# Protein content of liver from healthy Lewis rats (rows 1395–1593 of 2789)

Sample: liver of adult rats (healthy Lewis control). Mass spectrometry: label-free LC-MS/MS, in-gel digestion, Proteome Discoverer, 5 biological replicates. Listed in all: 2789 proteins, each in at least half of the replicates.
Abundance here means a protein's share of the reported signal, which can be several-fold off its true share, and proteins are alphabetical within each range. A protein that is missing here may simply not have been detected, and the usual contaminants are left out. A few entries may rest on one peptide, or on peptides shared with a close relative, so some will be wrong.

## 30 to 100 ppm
gene or accession	protein
AAH88134.1	Hydroxysteroid (17-beta) dehydrogenase 2
AAH98758.2	RPL10A protein, partial
Abcc6	ATP-binding cassette sub-family C member 6
Asah1	Acid ceramidase
BAC00846.1	AcylCoA:Cholesterol Acyltransferase 2
Caprin1	Caprin-1
CAQ37812.1	immunoglobulin heavy chain variable region, partial
Cd82	CD82 antigen
Ces1e	Carboxylesterase 1E
Cyp4v2	Cytochrome P450 4V2
Dnajc5	DnaJ homolog subfamily C member 5
EDL74999.1	translocator of inner mitochondrial membrane 44, isoform CRA_b
EDL93224.1	adenylate kinase 1, isoform CRA_c
EDM07101.1	rCG38177, isoform CRA_b
EDM16756.1	Synaptotagmin I
EDM18599.1	folate hydrolase
Eif4h	Eukaryotic translation initiation factor 4H
Enpep	Glutamyl aminopeptidase
Erap1	Endoplasmic reticulum aminopeptidase 1
Gamt	Guanidinoacetate N-methyltransferase
Hnrnpf	Heterogeneous nuclear ribonucleoprotein F
Hsp90ab1	Heat shock protein HSP 90-beta
Keg1	Glycine N-acyltransferase-like protein Keg1
Lipa	Lysosomal acid lipase/cholesteryl ester hydrolase
Mtarc2	Mitochondrial amidoxime reducing component 2
NP_001008890.1	hemoglobin subunit epsilon 1
NP_001011936.1	BAG family molecular chaperone regulator 3
NP_001012353.1	uncharacterized protein LOC307414
NP_001013452.1	Ras-related protein R-Ras2
NP_001014285.1	Synaptophysin-like protein 1
NP_001032293.1	nuclear RNA export factor 7
NP_001041372.1	Serine/arginine-rich splicing factor 3
NP_001094301.1	26S proteasome non-ATPase regulatory subunit 8
NP_001099931.1	Rho-related GTP-binding protein RhoC
NP_001100039.2	26S proteasome non-ATPase regulatory subunit 5
NP_001100443.1	Phosphomannomutase 2
NP_001100906.1	uncharacterized protein KIAA0513 homolog
NP_001101498.1	L-2-hydroxyglutarate dehydrogenase, mitochondrial
NP_001102047.1	Serine/threonine-protein phosphatase 2A activator
NP_001102173.1	ribokinase
NP_001102208.1	Acetolactate synthase-like protein
NP_001138334.1	uncharacterized protein LOC691083
NP_001158129.2	Fc fragment of IgG binding protein precursor
NP_001178605.1	UDP-glucuronosyltransferase 2B10 precursor
NP_062029.2	vitronectin precursor
Oasl2	2'-5'-oligoadenylate synthase-like protein 2
Opa1	Dynamin-like GTPase OPA1, mitochondrial
Ostc	Oligosaccharyltransferase complex subunit OSTC
Pdzk1	Na(+)/H(+) exchange regulatory cofactor NHE-RF3
Ppp2cb	Serine/threonine-protein phosphatase 2A catalytic subunit beta isoform
Prkar1a	cAMP-dependent protein kinase type I-alpha regulatory subunit
Psmc4	26S proteasome regulatory subunit 6B
Ptpn11	Tyrosine-protein phosphatase non-receptor type 11
Pvalb	Parvalbumin alpha
Rpl26	Large ribosomal subunit protein uL24
Sec11a	Signal peptidase complex catalytic subunit SEC11A
Slc22a1	Solute carrier family 22 member 1
Tmsb4x	Thymosin beta-4
XP_001071365.1	transducin beta-like protein 2
XP_003751730.1	high mobility group protein B3 isoform X1
XP_003754228.1	pre-mRNA-processing factor 39 isoform X1
XP_006223430.1	AP-3 complex subunit beta-2 isoform X1
XP_006230739.1	O-acetyl-ADP-ribose deacetylase MACROD1 isoform X1
XP_006230775.1	cysteine--tRNA ligase, cytoplasmic isoform X1
XP_006232450.1	eukaryotic translation initiation factor 2A isoform X1
XP_006233050.1	carbonic anhydrase 14 isoform X1
XP_006234956.1	biliverdin reductase A isoform X1
XP_006243497.1	cell cycle control protein 50A isoform X1
XP_006243575.1	heterogeneous nuclear ribonucleoprotein Q isoform X1
XP_006245435.1	calcium-binding protein 39 isoform X1
XP_006245904.1	myosin-11 isoform X1
XP_006246672.1	phosphoribosylformylglycinamidine synthase isoform X1
XP_006248324.1	leukocyte surface antigen CD47 isoform X1
XP_006250795.1	ras GTPase-activating protein-binding protein 2 isoform X1
XP_008756266.1	40S ribosomal protein S18-like
XP_008767846.1	dermatopontin isoform X1
XP_017444518.1	methylmalonyl-CoA epimerase, mitochondrial isoform X1
XP_017448035.1	catenin alpha-2 isoform X3
XP_017450210.1	ankyrin repeat domain-containing protein 24 isoform X1

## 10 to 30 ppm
id	protein name
AAB06317.1	Plakoglobin
AAH78732.1	Ugt1a7c protein, partial
AAI61897.1	Phosphorylase, glycogen, muscle
AAP81281.1	
AAP92574.1	
Adrm1	Proteasomal ubiquitin receptor ADRM1
AGO65350.1	MAP2K4delta
Bcan	Brevican core protein
C4bpa	C4b-binding protein alpha chain
Cbr4	3-oxoacyl-[acyl-carrier-protein] reductase
Chordc1	Cysteine and histidine-rich domain-containing protein 1
Cnn3	Calponin-3
Cntn1	Contactin-1
Col1a2	Collagen alpha-2(I) chain
Cpped1	Serine/threonine-protein phosphatase CPPED1
Ctsz	Cathepsin Z
Cuta	Protein CutA
Ddit4l	DNA damage-inducible transcript 4-like protein
Ddx1	ATP-dependent RNA helicase DDX1
EDL93683.1	protein-L-isoaspartate (D-aspartate) O-methyltransferase 1, isoform CRA_b
EDM02027.1	ATPase, H+ transporting, V1 subunit E isoform 1, isoform CRA_a
EDM09448.1	tenascin R, isoform CRA_b
EDM12386.1	protein phosphatase 1, catalytic subunit, alpha isoform, isoform CRA_b
EDM15159.1	aminoadipate-semialdehyde synthase (predicted)
EDM15826.1	Eukaryotic translation initiation factor 3, subunit 6 interacting protein
EDM16319.1	rCG59689, isoform CRA_b
Efhd2	EF-hand domain-containing protein D2
Ehd1	EH domain-containing protein 1
Eif3b	Eukaryotic translation initiation factor 3 subunit B
Eif3i	Eukaryotic translation initiation factor 3 subunit I
Fxn	Frataxin, mitochondrial
Gck	Hexokinase-4
Gfm2	Ribosome-releasing factor 2, mitochondrial
Glrx	Glutaredoxin-1
Gripap1	GRIP1-associated protein 1
Grn	Progranulin
Gsta5	Glutathione S-transferase alpha-5
Hmgn2	Non-histone chromosomal protein HMG-17
Hnrnpa3	Heterogeneous nuclear ribonucleoprotein A3
Kif5b	Kinesin-1 heavy chain
Map2k1	Dual specificity mitogen-activated protein kinase kinase 1
Mog	Myelin-oligodendrocyte glycoprotein
Myo5a	Unconventional myosin-Va
Naga	Alpha-N-acetylgalactosaminidase
NP_001006955.1	bifunctional coenzyme A synthase precursor
NP_001007740.1	GTP-binding protein SAR1a
NP_001012137.1	RNA-binding protein FUS
NP_001012213.1	Sideroflexin-1
NP_001012756.1	creatine kinase U-type, mitochondrial precursor
NP_001013080.1	thrombospondin-1 precursor
NP_001065244.1	BolA-like protein 1
NP_001093979.1	26S protease regulatory subunit 10B
NP_001094211.1	collagen alpha-2(VI) chain precursor
NP_001099310.2	Ras-related protein Rab-5C
NP_001099445.1	adenylosuccinate synthetase isozyme 2
NP_001099717.1	Programmed cell death protein 5
NP_001099982.1	DDRGK domain-containing protein 1
NP_001100226.1	NADH dehydrogenase [ubiquinone] 1 beta subcomplex subunit 11, mitochondrial
NP_001101302.1	Prostaglandin E synthase 2
NP_001101794.1	Ran-specific GTPase-activating protein
NP_001103022.1	Serine/arginine-rich splicing factor 1
NP_001178002.1	Signal peptidase complex subunit 3
NP_001178745.2	Constitutive coactivator of PPAR-gamma-like protein 1
NP_001178895.1	Beta-soluble NSF attachment protein
NP_037219.2	CD81 antigen
NP_114468.2	DnaJ homolog subfamily A member 2
NP_598249.1	Ras GTPase-activating protein-binding protein 1
Nqo1	NAD(P)H dehydrogenase [quinone] 1
Ostf1	Osteoclast-stimulating factor 1
Pafah1b2	Platelet-activating factor acetylhydrolase IB subunit alpha2
Prph	Peripherin
Prss27	Serine protease 27
Ptprz1	Receptor-type tyrosine-protein phosphatase zeta
Rab8a	Ras-related protein Rab-8A
S100a6	Protein S100-A6
Serpind1	Heparin cofactor 2
Siae	Sialate O-acetylesterase
Sigmar1	Sigma non-opioid intracellular receptor 1
Slc25a22	Mitochondrial glutamate carrier 1
Slc6a9	Sodium- and chloride-dependent glycine transporter 1
Slco1b2	Solute carrier organic anion transporter family member 1B2
Snap25	Synaptosomal-associated protein 25
Snx5	Sorting nexin-5
Ssbp1	Single-stranded DNA-binding protein, mitochondrial
Sult2a6	Sulfotransferase 2A6
Syn1	Synapsin-1
Ufm1	Ubiquitin-fold modifier 1
Vamp8	Vesicle-associated membrane protein 8
XP_003752247.2	translation initiation factor IF-2-like
XP_006227808.1	ethylmalonyl-CoA decarboxylase isoform X1
XP_006228527.2	serine/threonine-protein phosphatase 5 isoform X1
XP_006231075.1	pre-mRNA-processing factor 19 isoform X1
XP_006234420.1	secernin-3 isoform X1
XP_006235346.1	transmembrane 9 superfamily member 4 isoform X1
XP_006239444.1	TAR DNA-binding protein 43 isoform X1
XP_006240240.1	thioredoxin-related transmembrane protein 1 isoform X1
XP_006243000.1	ubiquitin conjugation factor E4 A isoform X1
XP_006244354.1	far upstream element-binding protein 2 isoform X1
XP_006248171.1	carbonyl reductase
XP_006251058.1	phosphoglucomutase-2 isoform X1
XP_006251718.1	protein transport protein Sec24C isoform X1
XP_006254248.1	presequence protease, mitochondrial isoform X1
XP_006254912.1	ferrochelatase, mitochondrial isoform X1
XP_006254985.1	NAD-dependent malic enzyme, mitochondrial isoform X1
XP_006255194.1	cleavage and polyadenylation specificity factor subunit 5 isoform X1
XP_008756141.1	myeloid-derived growth factor isoform X2
XP_008763776.1	elongation factor 1-delta isoform X4
XP_008767563.1	nuclear GTPase SLIP-GC
XP_008768897.1	magnesium-dependent phosphatase 1 isoform X1
XP_008770745.1	carboxylesterase 2 isoform X1
XP_017443535.1	pericentrin isoform X1
XP_017445290.1	nucleobindin-1 isoform X1
XP_017449340.1	basement membrane-specific heparan sulfate proteoglycan core protein isoform X1
XP_017449395.1	uncharacterized protein LOC103695117
XP_017450231.1	dynactin subunit 2 isoform X1
XP_017450878.1	LOW QUALITY PROTEIN: epiplakin
XP_017452440.1	retinoid-inducible serine carboxypeptidase isoform X1
XP_017453380.1	ubiquitin-conjugating enzyme E2 variant 2 isoform X1
XP_017460259.1	UDP-glucuronosyltransferase 2B17-like
XP_230013.1	60S ribosomal protein L15-like